## Lysosome immunoprecipitation versus untagged background in mouse Neuro-2a cells expressing human APOE4 (rows 1–309 of 619)

Human APOE4 is the strongest genetic risk factor for late-onset Alzheimer disease, and the study links it to lysosomal dysfunction in neurons. Mouse Neuro-2a neuroblastoma cells stably expressing human APOE4 were given the HA-tagged lysosomal membrane protein TMEM192-3xHA, and lysosomes were captured from homogenates with anti-HA magnetic beads. Untagged APOE4 cells processed the same way serve as the background for nonspecific bead binding.

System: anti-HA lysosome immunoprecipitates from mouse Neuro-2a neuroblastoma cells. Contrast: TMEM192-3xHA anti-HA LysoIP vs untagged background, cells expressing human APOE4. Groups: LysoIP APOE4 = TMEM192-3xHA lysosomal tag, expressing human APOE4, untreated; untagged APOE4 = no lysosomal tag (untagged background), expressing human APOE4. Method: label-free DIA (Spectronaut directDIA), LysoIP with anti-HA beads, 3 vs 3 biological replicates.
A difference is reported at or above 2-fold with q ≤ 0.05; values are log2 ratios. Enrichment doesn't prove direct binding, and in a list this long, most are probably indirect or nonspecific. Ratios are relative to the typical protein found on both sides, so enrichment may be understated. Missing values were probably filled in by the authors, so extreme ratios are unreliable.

Of 3814 proteins tested, 619 were enriched.

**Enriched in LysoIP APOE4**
gene name	protein id	name	log2 fold change	same direction in	q
Slc38a7	Q8BWH0	Sodium-coupled neutral amino acid transporter 7	+14.8	3/3	0.006
Slc17a5	Q8BN82	Sialin	+14.7	3/3	9e-05
Slc26a11	Q80ZD3	Sodium-independent sulfate anion transporter	+14.4	3/3	9e-05
Tpcn2	Q8BWC0	Two pore channel protein 2	+14.3	3/3	0.0001
Naga	Q9QWR8	Alpha-N-acetylgalactosaminidase	+14.1	3/3	0.006
Acvr1	P37172	Activin receptor type-1	+14.0	3/3	0.0001
Gdap2	Q9DBL2	Ganglioside-induced differentiation-associated protein 2	+13.8	3/3	0.0001
Akt1s1	Q9D1F4	Proline-rich AKT1 substrate 1	+13.7	3/3	0.0001
Grk2	Q99MK8	Beta-adrenergic receptor kinase 1	+13.6	3/3	0.0003
Rnaset2a/Rnaset2b	C0HKG5	Ribonuclease T2-A	+13.6	3/3	0.008
Slc2a6	Q3UDF0	Solute carrier family 2, facilitated glucose transporter member 6	+13.4	3/3	0.005
Slc36a1	Q8K4D3	Proton-coupled amino acid transporter 1	+13.2	3/3	0.02
Tmem175	Q9CXY1	Endosomal/lysosomal proton channel TMEM175	+13.1	3/3	0.0001
Cln3	Q61124	Battenin	+12.6	3/3	0.005
Rhbdf1	Q6PIX5	Inactive rhomboid protein 1	+12.4	3/3	0.0005
Ltbr	P50284	Tumor necrosis factor receptor superfamily member 3	+12.1	3/3	0.0004
Abracl	Q4KML4	Costars family protein ABRACL	+11.9	3/3	0.0003
Vps37b	Q8R0J7	Vacuolar protein sorting-associated protein 37B	+11.7	3/3	0.0003
Bri3	P28662	Membrane protein BRI3	+11.7	3/3	0.02
Ggh	Q9Z0L8	Gamma-glutamyl hydrolase	+11.4	3/3	0.04
Wbp1l	Q8BGW2	WW domain binding protein 1-like	+11.4	3/3	0.0005
Rragb	Q6NTA4	Ras-related GTP-binding protein B	+11.3	3/3	0.0004
Rusc1	Q8BG26	AP-4 complex accessory subunit RUSC1	+11.3	3/3	0.0004
Abhd17b	Q7M759	Alpha/beta hydrolase domain-containing protein 17B	+11.2	3/3	0.01
Anxa4	P97429	Annexin A4	+10.5	3/3	0.0008
Vps37c	Q8R105	Vacuolar protein sorting-associated protein 37C	+10.4	3/3	0.01
Nsg1	Q62092	Neuronal vesicle trafficking-associated protein 1	+10.1	3/3	0.02
Def8	Q99J78	Differentially expressed in FDCP 8	+10.0	3/3	0.01
Kirrel1	Q80W68	Kin of IRRE-like protein 1	+9.7	3/3	0.002
Kptn	Q8VCX6	KICSTOR complex protein kaptin	+9.7	3/3	0.01
Gfus	P23591	GDP-L-fucose synthase	+9.6	3/3	0.02
Vps8	Q0P5W1	Vacuolar protein sorting-associated protein 8 homolog	+9.4	3/3	0.001
Epdr1	Q99M71	Mammalian ependymin-related protein 1	+9.4	3/3	0.0001
Ciao2b	Q9D187	Cytosolic iron-sulfur assembly component 2B	+8.8	3/3	0.05
Acvr2a	P27038	Activin receptor type-2A	+8.6	3/3	0.05
Rheb	Q921J2	GTP-binding protein Rheb	+8.6	3/3	0.03
Ppp1r14b	Q62084	Protein phosphatase 1 regulatory subunit 14B	+8.5	3/3	0.03
Itch	Q8C863	E3 ubiquitin-protein ligase Itchy	+8.5	3/3	0.05
Adam19	O35674	Disintegrin and metalloproteinase domain-containing protein 19	+8.5	3/3	0.04
Sema6a	O35464	Semaphorin-6A	+8.4	3/3	0.002
Milr1	Q3TB92	Allergin-1	+8.4	3/3	0.03
Slc35f6	Q8VE96	Solute carrier family 35 member F6	+8.3	3/3	0.0001
Pikfyve	Q9Z1T6	1-phosphatidylinositol 3-phosphate 5-kinase	+8.2	3/3	0.005
Pmm1	O35621	Phosphomannomutase 1	+8.1	3/3	0.04
Spns1	Q8R0G7	Protein spinster homolog 1	+7.7	3/3	0.0003
Abcb6	Q9DC29	ATP-binding cassette sub-family B member 6	+7.7	3/3	4e-05
Enpp5	Q9EQG7	Ectonucleotide pyrophosphatase/phosphodiesterase family member 5	+7.2	3/3	6e-05
Rps6kc1	Q8BLK9	Ribosomal protein S6 kinase delta-1	+7.2	3/3	0.02
Stard3nl	Q9DCI3	STARD3 N-terminal-like protein	+7.1	3/3	0.02
Atraid	Q6PGD0	All-trans retinoic acid-induced differentiation factor	+7.1	3/3	0.04
Gla	P51569	Alpha-galactosidase A	+7.1	3/3	0.0006
Lamtor3	O88653	Ragulator complex protein LAMTOR3	+6.9	3/3	0.0003
Atp13a2	Q9CTG6	Polyamine-transporting ATPase 13A2	+6.9	3/3	0.03
Nhlrc3	Q8CCH2	NHL repeat-containing protein 3	+6.8	3/3	0.001
Slc38a9	Q8BGD6	Neutral amino acid transporter 9	+6.8	3/3	0.0007
Ccz1	Q8C1Y8	Vacuolar fusion protein CCZ1 homolog	+6.6	3/3	2e-05
Pip4p2	Q9CZX7	Type 2 phosphatidylinositol 4,5-bisphosphate 4-phosphatase	+6.6	3/3	7e-05
Rragc	Q99K70	Ras-related GTP-binding protein C	+6.4	3/3	0.0001
Lamtor4	Q8CF66	Ragulator complex protein LAMTOR4	+6.4	3/3	1e-05
Plbd2	Q3TCN2	Putative phospholipase B-like 2	+6.4	3/3	1e-05
Lamp2	P17047	Lysosome-associated membrane glycoprotein 2	+6.3	3/3	0.0001
Lamtor1	Q9CQ22	Ragulator complex protein LAMTOR1	+6.3	3/3	1e-05
Gns	Q8BFR4	N-acetylglucosamine-6-sulfatase	+6.3	3/3	1e-05
Ttyh3	Q6P5F7	Protein tweety homolog 3	+6.2	3/3	1e-05
Mreg	Q6NVG5	Melanoregulin	+6.2	3/3	0.003
Fuca1	Q99LJ1	Tissue alpha-L-fucosidase	+6.1	3/3	0.0001
Prcp	Q7TMR0	Lysosomal Pro-X carboxypeptidase	+6.0	3/3	0.003
Fth1	P09528	Ferritin heavy chain	+6.0	3/3	0.0006
Wdr91	Q7TMQ7	WD repeat-containing protein 91	+6.0	3/3	0.002
Creg1	O88668	Protein CREG1	+6.0	3/3	0.006
Gba1	P17439	Lysosomal acid glucosylceramidase	+6.0	3/3	1e-05
FRRS1	Q8K385	Ferric-chelate reductase 1	+6.0	3/3	0.006
Lmbrd1	Q8K0B2	Lysosomal cobalamin transport escort protein LMBD1	+6.0	3/3	2e-05
Borcs5	Q9D920	BLOC-1-related complex subunit 5	+6.0	3/3	0.0007
Wdr81	Q5ND34	WD repeat-containing protein 81	+6.0	3/3	0.002
Kxd1	Q80XH1	KxDL motif-containing protein 1	+5.9	3/3	0.0003
Hexb	P20060	Beta-hexosaminidase subunit beta	+5.9	3/3	6e-05
Ptgr3	Q8BGC4	Prostaglandin reductase-3	+5.9	3/3	0.01
Ppt1	O88531	Palmitoyl-protein thioesterase 1	+5.9	3/3	2e-05
Gusb	P12265	Beta-glucuronidase	+5.9	3/3	3e-05
Gaa	P70699	Lysosomal alpha-glucosidase	+5.9	3/3	1e-05
Plekhb2	Q9QZC7	Pleckstrin homology domain-containing family B member 2	+5.9	3/3	0.002
Abcd4	O89016	Lysosomal cobalamin transporter ABCD4	+5.8	3/3	0.04
Scpep1	Q920A5	Retinoid-inducible serine carboxypeptidase	+5.8	3/3	1e-05
Enpp4	Q8BTJ4	Bis(5'-adenosyl)-triphosphatase enpp4	+5.7	3/3	0.005
Mlst8	Q9DCJ1	Target of rapamycin complex subunit LST8	+5.7	3/3	0.001
Bloc1s1	O55102	Biogenesis of lysosome-related organelles complex 1 subunit 1	+5.7	3/3	0.0001
Clcn7	O70496	H(+)/Cl(-) exchange transporter 7	+5.7	3/3	0.0001
Cnr1	P47746	Cannabinoid receptor 1	+5.7	3/3	0.004
Ctsz	Q9WUU7	Cathepsin Z	+5.7	3/3	2e-05
Cln5	Q3UMW8	Bis(monoacylglycero)phosphate synthase CLN5	+5.7	3/3	0.002
Wbp2	P97765	WW domain-binding protein 2	+5.6	3/3	0.0001
Tspan3	Q9QY33	Tetraspanin-3	+5.6	3/3	1e-05
Psen2	Q61144	Presenilin-2	+5.6	3/3	0.005
Pttg1ip	Q8R143	Pituitary tumor-transforming gene 1 protein-interacting protein	+5.6	3/3	2e-05
Npc1	O35604	NPC intracellular cholesterol transporter 1	+5.6	3/3	3e-05
Dpp7	Q9ET22	Dipeptidyl peptidase 2	+5.6	3/3	6e-05
Lamtor2	Q9JHS3	Ragulator complex protein LAMTOR2	+5.6	3/3	2e-05
Arl8b	Q9CQW2	ADP-ribosylation factor-like protein 8B	+5.6	3/3	1e-05
Tpp1	O89023	Tripeptidyl-peptidase 1	+5.5	3/3	1e-05
Asah1	Q9WV54	Acid ceramidase	+5.5	3/3	2e-05
Stk11ip	Q3TAA7	Serine/threonine-protein kinase 11-interacting protein	+5.5	3/3	0.0003
Arl8a	Q8VEH3	ADP-ribosylation factor-like protein 8A	+5.5	3/3	1e-05
Ftl1	P29391	Ferritin light chain 1	+5.4	3/3	0.0001
Rundc3b	Q6PDC0	RUN domain-containing protein 3B	+5.4	3/3	0.001
Il6st	Q00560	Interleukin-6 receptor subunit beta	+5.4	3/3	0.006
Brox	Q8K2Q7	BRO1 domain-containing protein BROX	+5.4	3/3	0.001
Spred1	Q924S8	Sprouty-related, EVH1 domain-containing protein 1	+5.4	3/3	0.007
Cd63	P41731	CD63 antigen	+5.4	3/3	1e-05
Ctsd	P18242	Cathepsin D	+5.4	3/3	2e-05
Scarb2	O35114	Lysosome membrane protein 2	+5.3	3/3	1e-05
Ctsb	P10605	Cathepsin B	+5.3	3/3	3e-05
Tmem176b	Q9R1Q6	Transmembrane protein 176B	+5.2	3/3	0.0008
Shc1	P98083	SHC-transforming protein 1	+5.2	3/3	0.008
Lgmn	O89017	Legumain	+5.2	3/3	2e-05
Grn	P28798	Progranulin	+5.2	3/3	3e-05
Tmem59	Q9QY73	Transmembrane protein 59	+5.2	3/3	0.0005
Psap	Q61207	Prosaposin	+5.1	3/3	2e-05
Npc2	Q9Z0J0	NPC intracellular cholesterol transporter 2	+5.0	3/3	6e-05
Vps16	Q920Q4	Vacuolar protein sorting-associated protein 16 homolog	+5.0	3/3	0.001
Lamp1	P11438	Lysosome-associated membrane glycoprotein 1	+5.0	3/3	1e-05
Tm7sf3	Q9CRG1	Transmembrane 7 superfamily member 3	+5.0	3/3	6e-05
Borcs8	Q9D6Y4	BLOC-1-related complex subunit 8	+5.0	3/3	0.0006
Slc15a4	Q91W98	Solute carrier family 15 member 4	+5.0	3/3	2e-05
Ndfip1	Q8R0W6	NEDD4 family-interacting protein 1	+5.0	3/3	0.002
Hexa	P29416	Beta-hexosaminidase subunit alpha	+5.0	3/3	8e-05
Grb2	Q60631	Growth factor receptor-bound protein 2	+4.9	3/3	0.0002
Atp6v1a	P50516	V-type proton ATPase catalytic subunit A	+4.9	3/3	1e-05
Tollip	Q9QZ06	Toll-interacting protein	+4.9	3/3	1e-05
Uvrag	Q8K245	UV radiation resistance-associated protein	+4.8	3/3	0.001
Gabarapl2	P60521	Gamma-aminobutyric acid receptor-associated protein-like 2	+4.8	3/3	6e-05
Ctsa	P16675	Lysosomal protective protein	+4.8	3/3	1e-05
Gmfb	Q9CQI3	Glia maturation factor beta	+4.8	3/3	0.04
Ppt2	O35448	Lysosomal thioesterase PPT2	+4.8	3/3	0.0002
Sod1	P08228	Superoxide dismutase [Cu-Zn]	+4.8	3/3	0.0008
Tbc1d5	Q80XQ2	TBC1 domain family member 5	+4.8	3/3	0.0006
Glb1	P23780	Beta-galactosidase	+4.8	3/3	0.0005
Arhgap1	Q5FWK3	Rho GTPase-activating protein 1	+4.8	3/3	0.01
Rundc3a	O08576	RUN domain-containing protein 3A	+4.8	3/3	0.002
Bmpr1a	P36895	Bone morphogenetic protein receptor type-1A	+4.7	3/3	0.005
Sdcbp	O08992	Syntenin-1	+4.7	3/3	0.006
Sppl2a	Q9JJF9	Signal peptide peptidase-like 2A	+4.7	3/3	0.01
Pip4p1	Q3TWL2	Type 1 phosphatidylinositol 4,5-bisphosphate 4-phosphatase	+4.7	3/3	0.001
Tmem106b	Q80X71	Transmembrane protein 106B	+4.7	3/3	0.0001
Atp6v1h	Q8BVE3	V-type proton ATPase subunit H	+4.7	3/3	0.0002
Pld3	O35405	5'-3' exonuclease PLD3	+4.6	3/3	1e-05
Lrp6	O88572	Low-density lipoprotein receptor-related protein 6	+4.6	3/3	0.005
Cmip	Q9D486	C-Maf-inducing protein	+4.6	3/3	0.0005
Neu1	O35657	Sialidase-1	+4.5	3/3	3e-05
Nutf2	P61971	Nuclear transport factor 2	+4.5	3/3	0.008
Slc29a3	Q99P65	Equilibrative nucleoside transporter 3	+4.5	3/3	0.003
Rmc1	Q8VC42	Regulator of MON1-CCZ1 complex	+4.5	3/3	0.0005
Atp6v1b2	P62814	V-type proton ATPase subunit B, brain isoform	+4.5	3/3	4e-05
Psen1	P49769	Presenilin-1	+4.5	3/3	0.01
Stom	P54116	Stomatin	+4.5	3/3	1e-05
Txndc17	Q9CQM5	Thioredoxin domain-containing protein 17	+4.4	3/3	0.01
Slc18a2	Q8BRU6	Synaptic vesicular amine transporter	+4.4	3/3	0.003
Grk6	O70293	G protein-coupled receptor kinase 6	+4.4	3/3	0.0002
Snapin	Q9Z266	SNARE-associated protein Snapin	+4.4	3/3	0.0006
Aga	Q64191	N(4)-(beta-N-acetylglucosaminyl)-L-asparaginase	+4.4	3/3	0.0003
Scarb1	Q61009	Scavenger receptor class B member 1	+4.4	3/3	0.002
Hgsnat	Q3UDW8	Heparan-alpha-glucosaminide N-acetyltransferase	+4.3	3/3	0.0009
Ifitm3	Q9CQW9	Interferon-induced transmembrane protein 3	+4.3	3/3	0.02
Tspan7	Q62283	Tetraspanin-7	+4.3	3/3	0.002
Gabarap	Q9DCD6	Gamma-aminobutyric acid receptor-associated protein	+4.3	3/3	0.01
Atp6v1g1	Q9CR51	V-type proton ATPase subunit G 1	+4.3	3/3	2e-05
Flot2	Q60634	Flotillin-2	+4.3	3/3	0.0003
Atp6v1f	Q9D1K2	V-type proton ATPase subunit F	+4.3	3/3	0.0002
Atp6v1e1	P50518	V-type proton ATPase subunit E 1	+4.3	3/3	7e-05
Bloc1s2	Q9CWG9	Biogenesis of lysosome-related organelles complex 1 subunit 2	+4.2	3/3	0.005
Sema4b	Q62179	Semaphorin-4B	+4.2	3/3	0.002
Abca3	Q8R420	Phospholipid-transporting ATPase ABCA3	+4.2	3/3	4e-05
Man2b2	O54782	Epididymis-specific alpha-mannosidase	+4.2	3/3	0.0004
Atrn	Q9WU60	Attractin	+4.2	3/3	0.005
Txnrd1	Q9JMH6	Thioredoxin reductase 1, cytoplasmic	+4.1	3/3	0.005
Plscr3	Q9JIZ9	Phospholipid scramblase 3	+4.1	3/3	8e-05
Man2b1	O09159	Lysosomal alpha-mannosidase	+4.1	3/3	0.002
Atrnl1	Q6A051	Attractin-like protein 1	+4.1	3/3	0.02
Ncstn	P57716	Nicastrin	+4.1	3/3	1e-05
Lamtor5	Q9D1L9	Ragulator complex protein LAMTOR5	+4.0	3/3	0.0001
Bpnt1	Q9Z0S1	3'(2'),5'-bisphosphate nucleotidase 1	+4.0	3/3	2e-05
Ctso	Q8BM88	Cathepsin O	+4.0	3/3	0.02
Galns	Q571E4	N-acetylgalactosamine-6-sulfatase	+4.0	3/3	0.0005
Naaa	Q9D7V9	N-acylethanolamine-hydrolyzing acid amidase	+4.0	3/3	0.0005
Atp6v1c1	Q9Z1G3	V-type proton ATPase subunit C 1	+4.0	3/3	3e-05
Atp6v1d	P57746	V-type proton ATPase subunit D	+3.9	3/3	6e-05
Sh3glb1	Q9JK48	Endophilin-B1	+3.9	3/3	0.02
Flvcr1	B2RXV4	Choline/ethanolamine transporter FLVCR1	+3.9	3/3	0.05
Got1	P05201	Aspartate aminotransferase, cytoplasmic	+3.9	3/3	0.006
Stam	P70297	Signal transducing adapter molecule 1	+3.9	3/3	0.0009
Flot1	O08917	Flotillin-1	+3.9	3/3	4e-05
Borcs6	Q9D6W8	BLOC-1-related complex subunit 6	+3.8	3/3	7e-05
Fkbp1a	P26883	Peptidyl-prolyl cis-trans isomerase FKBP1A	+3.8	3/3	0.0003
Chmp4b	Q9D8B3	Charged multivesicular body protein 4b	+3.8	3/3	0.0009
Sez6l2	Q4V9Z5	Seizure 6-like protein 2	+3.8	3/3	0.0002
Vps29	Q9QZ88	Vacuolar protein sorting-associated protein 29	+3.8	3/3	0.002
Spry4	Q9WTP2	Protein sprouty homolog 4	+3.8	3/3	0.01
Gabarapl1	Q8R3R8	Gamma-aminobutyric acid receptor-associated protein-like 1	+3.8	3/3	0.0004
Atp6v0d1	P51863	V-type proton ATPase subunit d 1	+3.8	3/3	9e-05
Mcoln1	Q99J21	Mucolipin-1	+3.8	3/3	0.02
Tfe3	Q64092	Transcription factor E3	+3.8	3/3	0.006
Vamp7	P70280	Vesicle-associated membrane protein 7	+3.8	3/3	2e-05
Serinc1	Q9QZI8	Serine incorporator 1	+3.7	3/3	0.002
Stard3	Q61542	StAR-related lipid transfer protein 3	+3.7	3/3	0.03
Fuca2	Q99KR8	Plasma alpha-L-fucosidase	+3.7	3/3	0.002
Acot7	Q91V12	Cytosolic acyl coenzyme A thioester hydrolase	+3.7	3/3	0.04
Pebp1	P70296	Phosphatidylethanolamine-binding protein 1	+3.6	3/3	0.0002
Kcmf1	Q80UY2	E3 ubiquitin-protein ligase KCMF1	+3.6	3/3	0.02
Wdr24	Q8CFJ9	GATOR2 complex protein WDR24	+3.6	3/3	0.02
Borcs7	Q9CRC6	BLOC-1-related complex subunit 7	+3.6	3/3	0.001
Ubl3	Q9Z2M6	Ubiquitin-like protein 3	+3.5	3/3	0.007
Ptpra	P18052	Receptor-type tyrosine-protein phosphatase alpha	+3.5	3/3	0.002
Rab9a	Q9R0M6	Ras-related protein Rab-9A	+3.5	3/3	6e-05
Acp2	P24638	Lysosomal acid phosphatase	+3.5	3/3	0.0002
Chmp3	Q9CQ10	Charged multivesicular body protein 3	+3.5	3/3	0.03
F2r	P30558	Proteinase-activated receptor 1	+3.5	3/3	0.01
Mvb12a	Q78HU3	Multivesicular body subunit 12A	+3.5	3/3	0.02
Unc5b	Q8K1S3	Netrin receptor UNC5B	+3.5	3/3	0.0003
Marchf11	Q8CBH7	E3 ubiquitin-protein ligase MARCHF11	+3.4	3/3	0.005
Pla2g15	Q8VEB4	Lysosomal phospholipase A and acyltransferase	+3.4	3/3	8e-05
Vps41	Q5KU39	Vacuolar protein sorting-associated protein 41 homolog	+3.4	3/3	0.01
Tnfrsf1a	P25118	Tumor necrosis factor receptor superfamily member 1A	+3.4	3/3	0.006
Homer3	Q99JP6	Homer protein homolog 3	+3.4	3/3	0.0001
Vps33a	Q9D2N9	Vacuolar protein sorting-associated protein 33A	+3.4	3/3	0.0001
Tmem192	Q9CXT7	Transmembrane protein 192	+3.4	3/3	0.0003
Arsa	P50428	Arylsulfatase A	+3.4	3/3	0.001
Lgals3bp	Q07797	Galectin-3-binding protein	+3.4	3/3	0.0007
Tom1l2	Q5SRX1	TOM1-like protein 2	+3.4	3/3	0.02
Usp8	Q80U87	Ubiquitin carboxyl-terminal hydrolase 8	+3.3	3/3	0.04
Mios	Q8VE19	GATOR2 complex protein MIOS	+3.3	3/3	0.0003
Slc12a9	Q99MR3	Solute carrier family 12 member 9	+3.3	3/3	0.0002
Pi4k2a	Q2TBE6	Phosphatidylinositol 4-kinase type 2-alpha	+3.3	3/3	0.0005
Pfn2	Q9JJV2	Profilin-2	+3.3	3/3	0.02
Ccpg1	Q640L3	Cell cycle progression protein 1	+3.3	3/3	0.02
Vac14	Q80WQ2	Protein VAC14 homolog	+3.2	3/3	0.0004
Ikbkg	O88522	NF-kappa-B essential modulator	+3.2	3/3	0.04
Abcc5	Q9R1X5	ATP-binding cassette sub-family C member 5	+3.2	3/3	0.05
Trappc13	Q3TIR1	Trafficking protein particle complex subunit 13	+3.2	3/3	0.03
Slc38a2	Q8CFE6	Sodium-coupled neutral amino acid symporter 2	+3.2	3/3	0.004
Vps39	Q8R5L3	Vam6/Vps39-like protein	+3.2	3/3	0.002
Ddr1	Q03146	Epithelial discoidin domain-containing receptor 1	+3.2	3/3	0.003
Snx8	Q8CFD4	Sorting nexin-8	+3.2	3/3	0.0001
Anxa6	P14824	Annexin A6	+3.2	3/3	0.02
Tom1	O88746	Target of Myb1 membrane trafficking protein	+3.2	3/3	0.002
Rufy1	Q8BIJ7	RUN and FYVE domain-containing protein 1	+3.2	3/3	7e-05
Sqstm1	Q64337	Sequestosome-1	+3.2	3/3	0.006
Cystm1	Q8K353	Cysteine-rich and transmembrane domain-containing protein 1	+3.2	3/3	0.0004
Tmem63a	Q91YT8	Mechanosensitive cation channel TMEM63A	+3.2	3/3	0.01
Pcdhga4	Q91XY4	Protocadherin gamma-A4	+3.2	3/3	0.01
Ttyh2	Q3TH73	Protein tweety homolog 2	+3.2	3/3	0.03
Tsg101	Q61187	Tumor susceptibility gene 101 protein	+3.1	3/3	0.002
Pgam1	Q9DBJ1	Phosphoglycerate mutase 1	+3.1	3/3	0.0004
Lnpep	Q8C129	Leucyl-cystinyl aminopeptidase	+3.1	3/3	6e-05
Nptn	P97300	Neuroplastin	+3.1	3/3	0.009
Map1lc3a	Q91VR7	Microtubule-associated protein 1 light chain 3 alpha	+3.1	3/3	0.0001
Eea1	Q8BL66	Early endosome antigen 1	+3.1	3/3	0.0002
Vps11	Q91W86	Vacuolar protein sorting-associated protein 11 homolog	+3.1	3/3	0.002
Ciapin1	Q8WTY4	Anamorsin	+3.1	3/3	0.02
Nmnat2	Q8BNJ3	Nicotinamide/nicotinic acid mononucleotide adenylyltransferase 2	+3.1	3/3	0.004
Tmem106a	Q8VC04	Transmembrane protein 106A	+3.0	3/3	0.001
Atp6v0a1	Q9Z1G4	V-type proton ATPase 116 kDa subunit a 1	+3.0	3/3	0.0006
Ddr2	Q62371	Discoidin domain-containing receptor 2	+3.0	3/3	0.006
Golt1b	Q9CR60	Vesicle transport protein GOT1B	+3.0	3/3	0.05
Ddt	O35215	D-dopachrome decarboxylase	+3.0	3/3	0.04
Rab7a	P51150	Ras-related protein Rab-7a	+2.9	3/3	7e-05
Prdx6	O08709	Peroxiredoxin-6	+2.9	3/3	0.0006
Gdi2	Q61598	Rab GDP dissociation inhibitor beta	+2.9	3/3	0.0005
Daglb	Q91WC9	Diacylglycerol lipase-beta	+2.9	3/3	0.001
Stx8	O88983	Syntaxin-8	+2.9	3/3	0.0005
Wdfy1	E9Q4P1	WD repeat and FYVE domain-containing protein 1	+2.9	3/3	0.0001
Vti1b	O88384	Vesicle transport through interaction with t-SNAREs homolog 1B	+2.9	3/3	0.0001
Clcn6	O35454	H(+)/Cl(-) exchange transporter 6	+2.9	3/3	0.0005
Rab39b	Q8BHC1	Ras-related protein Rab-39B	+2.9	3/3	6e-05
Map2	P20357	Microtubule-associated protein 2	+2.9	3/3	0.01
Tgfbr1	Q64729	TGF-beta receptor type-1	+2.9	3/3	0.003
Snx11	Q91WL6	Sorting nexin-11	+2.9	3/3	0.02
Spry1	Q9QXV9	Protein sprouty homolog 1	+2.9	3/3	0.03
Pgls	Q9CQ60	6-phosphogluconolactonase	+2.9	3/3	0.006
Pgd	Q9DCD0	6-phosphogluconate dehydrogenase, decarboxylating	+2.9	3/3	0.02
Arhgdia	Q99PT1	Rho GDP-dissociation inhibitor 1	+2.8	3/3	0.001
Akr1b1	P45376	Aldo-keto reductase family 1 member B1	+2.8	3/3	0.005
Nisch	Q80TM9	Nischarin	+2.8	3/3	0.0005
Slc20a1	Q61609	Sodium-dependent phosphate transporter 1	+2.8	3/3	0.01
Rnf149	Q3U2C5	E3 ubiquitin-protein ligase RNF149	+2.8	3/3	0.009
Spred2	Q924S7	Sprouty-related, EVH1 domain-containing protein 2	+2.8	3/3	0.02
Pacsin2	Q9WVE8	Protein kinase C and casein kinase substrate in neurons protein 2	+2.8	3/3	0.006
Lrig2	Q52KR2	Leucine-rich repeats and immunoglobulin-like domains protein 2	+2.8	3/3	0.05
Aldoa	P05064	Fructose-bisphosphate aldolase A	+2.8	3/3	0.001
Cd81	P35762	CD81 antigen	+2.7	3/3	0.009
Gcn1	E9PVA8	Stalled ribosome sensor GCN1	+2.7	3/3	5e-05
Zdhhc21	Q9D270	Palmitoyltransferase ZDHHC21	+2.7	3/3	0.01
Meak7	Q8K0P3	MTOR-associated protein MEAK7	+2.7	3/3	0.02
Mon1b	Q8BMQ8	Vacuolar fusion protein MON1 homolog B	+2.7	3/3	0.0001
Hgs	Q99LI8	Hepatocyte growth factor-regulated tyrosine kinase substrate	+2.7	3/3	0.0001
Slc7a14	Q8BXR1	Solute carrier family 7 member 14	+2.7	3/3	0.0004
Tmem9	Q9CR23	Proton-transporting V-type ATPase complex assembly regulator TMEM9	+2.7	3/3	0.005
Glmp	Q9JHJ3	Glycosylated lysosomal membrane protein	+2.7	3/3	0.02
Szt2	A2A9C3	KICSTOR complex protein SZT2	+2.6	3/3	0.01
Wwp2	Q9DBH0	NEDD4-like E3 ubiquitin-protein ligase WWP2	+2.6	3/3	0.0002
Pgk1	P09411	Phosphoglycerate kinase 1	+2.6	3/3	0.01
Gpm6b	P35803	Neuronal membrane glycoprotein M6-b	+2.6	3/3	0.01
Tmem132a	Q922P8	Transmembrane protein 132A	+2.6	3/3	0.004
Atp13a3	Q5XF89	Polyamine-transporting ATPase 13A3	+2.6	3/3	0.02
Tmem63b	Q3TWI9	Mechanosensitive cation channel TMEM63B	+2.6	3/3	0.02
Pik3r4	Q8VD65	Phosphoinositide 3-kinase regulatory subunit 4	+2.6	3/3	0.0005
Ppia	P17742	Peptidyl-prolyl cis-trans isomerase A	+2.6	3/3	0.0007
Syt11	Q9R0N3	Synaptotagmin-11	+2.6	3/3	0.04
Snx27	Q3UHD6	Sorting nexin-27	+2.6	3/3	0.04
Ostm1	Q8BGT0	Osteopetrosis-associated transmembrane protein 1	+2.6	3/3	0.0004

Enriched proteins are dominated by lysosomal transporters and channels (SLC38A7, sialin, SLC36A1, SLC2A6, the two-pore channel TPCN2, TMEM175) and hydrolases such as ribonuclease T2, gamma-glutamyl hydrolase, alpha-N-acetylgalactosaminidase and arylsulfatase B. Presenilin-2, the gamma-secretase subunit known to reside in late endosomes and lysosomes, is also enriched. Fold changes in the thousands mark proteins that were essentially not detected in the untagged background, so their magnitude is not quantitative.